LPI 20:4

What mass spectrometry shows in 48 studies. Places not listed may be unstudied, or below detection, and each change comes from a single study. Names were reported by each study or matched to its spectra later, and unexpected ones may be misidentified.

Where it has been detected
blood plasma (Homo sapiens) — 7 studies
liver (Mus musculus) — 6 studies
blood plasma (Mus musculus) — 5 studies
blood serum (Homo sapiens) — 4 studies
cerebral cortex (Mus musculus) — 3 studies
heart (Mus musculus) — 2 studies
skeletal muscle (Mus musculus) — 2 studies
basal ganglia (Mus musculus) — 2 studies
cerebellum (Mus musculus) — 2 studies
hippocampus (Mus musculus) — 2 studies
hypothalamus (Mus musculus) — 2 studies
medulla (Mus musculus) — 2 studies
midbrain (Mus musculus) — 2 studies
olfactory bulb (Mus musculus) — 2 studies
pons (Mus musculus) — 2 studies
thalamus (Mus musculus) — 2 studies
17CM98 cells (Canis lupus familiaris) — 1 study
Abram cells (Canis lupus familiaris) — 1 study
Angus cells (Canis lupus familiaris) — 1 study
Bliley cells (Canis lupus familiaris) — 1 study
CML10C2 cells (Canis lupus familiaris) — 1 study
CML6M cells (Canis lupus familiaris) — 1 study
CMT12 cells (Canis lupus familiaris) — 1 study
CMT27 cells (Canis lupus familiaris) — 1 study
CTAC cells (Canis lupus familiaris) — 1 study
Cindy-HSA cells (Canis lupus familiaris) — 1 study
D17 cells (Canis lupus familiaris) — 1 study
DH82 cells (Canis lupus familiaris) — 1 study
Den-HSA cells (Canis lupus familiaris) — 1 study
Gracie cells (Canis lupus familiaris) — 1 study
HMPOS cells (Canis lupus familiaris) — 1 study
Jones cells (Canis lupus familiaris) — 1 study
Kinsey cells (Canis lupus familiaris) — 1 study
McKinley cells (Canis lupus familiaris) — 1 study
Moresco cells (Canis lupus familiaris) — 1 study
Nike cells (Canis lupus familiaris) — 1 study
OS24 cells (Canis lupus familiaris) — 1 study
OSA8 cells (Canis lupus familiaris) — 1 study
PARKS cells (Canis lupus familiaris) — 1 study
SB cells (Canis lupus familiaris) — 1 study
STSA-1 cells (Canis lupus familiaris) — 1 study
Tyler1 cells (Canis lupus familiaris) — 1 study
Tyler2 cells (Canis lupus familiaris) — 1 study
Yamane cells (Canis lupus familiaris) — 1 study
skeletal muscle (Danio rerio) — 1 study
HEK293 cells (Homo sapiens) — 1 study
liver (Homo sapiens) — 1 study
tongue (Homo sapiens) — 1 study
brain organoids (Homo sapiens) — 1 study
aortic valve (Homo sapiens) — 1 study
blood (Homo sapiens) — 1 study
Hep3B cells (Homo sapiens) — 1 study
HT-1080 cells (Homo sapiens) — 1 study
adrenal gland (Mus musculus) — 1 study
brain (Mus musculus) — 1 study
brown adipose tissue (Mus musculus) — 1 study
kidney (Mus musculus) — 1 study
small intestine (Mus musculus) — 1 study
testis (Mus musculus) — 1 study
white adipose tissue (Mus musculus) — 1 study
lung (Mus musculus) — 1 study
epididymal adipose tissue (Mus musculus) — 1 study
blood (Mus musculus) — 1 study
entorhinal cortex (Mus musculus) — 1 study
primary visual cortex (Mus musculus) — 1 study
cortical neurons (Mus musculus) — 1 study
retina (Mus musculus) — 1 study
ear skin (Mus musculus) — 1 study
lung airways (Mus musculus) — 1 study
Neuro2A cells (Mus musculus) — 1 study
inguinal adipose tissue (Mus musculus) — 1 study
perigonadal adipose tissue (Mus musculus) — 1 study
blood serum (Mus musculus) — 1 study
heart ventricle (Mus musculus) — 1 study

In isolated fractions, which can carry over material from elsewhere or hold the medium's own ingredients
corpus luteum, lipid droplets (Bos taurus) — 1 study
skeletal muscle, mitochondria (Homo sapiens) — 1 study
heart, mitochondria (Mus musculus) — 1 study
skeletal muscle, mitochondria (Mus musculus) — 1 study
kidney cortex, mitochondria (Rattus norvegicus) — 1 study

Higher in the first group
tricuspid aortic valve tissue from female patients with fibro-calcific aortic valve disease | calcific vs mildly diseased section | 2.2× (n=6)
bicuspid aortic valve tissue from female patients with fibro-calcific aortic valve disease | fibrotic vs mildly diseased section | 3.9× (n=4)
ear skin of mice at 10 weeks of age | Spade vs wild type at 10 weeks | 1.8× (n=3)

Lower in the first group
brown adipose tissue of 8-10 week old male C57BL/6J mice | Fads2 knockout vs wild type | 5.7× (n=3)
hearts of adult male C57BL/6J mice | transverse aortic constriction vs sham, in Pla2g6 wild-type mice | 1.7× (n=4)
heart of male Sprague-Dawley rats | ginseng total secondary saponins (200 mg/kg, 4 weeks) vs untreated, in myocardial ischemia model | 2.9× (n=6)
kidney of 8-10 week old male C57BL/6J mice | Fads2 knockout vs wild type | 2.4× (n=3)
liver of 8-10 week old male C57BL/6J mice | Fads2 knockout vs wild type | 2.7× (n=3)
testis of 8-10 week old male C57BL/6J mice | Fads2 knockout vs wild type | 2.3× (n=3)
ventricles of approximately 20-week-old male FVB/N mice | dnPI3K transgene (homozygous) vs non-transgenic, males | 2.6× (n=7)
ventricles of approximately 20-week-old male FVB/N mice | dnPI3K transgene (heterozygous) vs non-transgenic, males | 2.7× (n=10)